Title: Os01g0175000 Os01g0175000 protein, Oryza sativa

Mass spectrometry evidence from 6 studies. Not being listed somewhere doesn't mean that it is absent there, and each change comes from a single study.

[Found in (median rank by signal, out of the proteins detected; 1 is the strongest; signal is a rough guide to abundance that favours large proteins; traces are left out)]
  seedling; #880 of 4200 (1 study)
  shoot; #1200 of 4300 (1 study)
  shoot (Oryza sativa with Rhizoctonia solani); #1400 of 4300 (1 study)
  cultured cells; #1100 of 1900 (1 study)
  leaf; #2600 of 7500 (3 studies, 2500 to 3500)